## RRM domain-containing protein (CELE_Y71G10AL.1) in Caenorhabditis elegans

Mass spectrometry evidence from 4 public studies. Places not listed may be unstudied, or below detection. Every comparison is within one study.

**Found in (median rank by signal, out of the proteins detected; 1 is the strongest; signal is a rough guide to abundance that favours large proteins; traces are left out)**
- young adult: rank 630 of 5400 (1 study)
- larva: rank 1100 of 3300 (1 study)
- dauer larva: rank 1500 of 3100 (1 study)
- whole body: rank 1900 of 4900 (2 studies)

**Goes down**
- day 5 vs day 1 of adulthood, wild type — whole adult C. elegans worms — 1.7-fold (n=4)
- daf-2(e1370) vs wild type, both at day 15 of adulthood — whole adult C. elegans worms — 2.3-fold (n=4)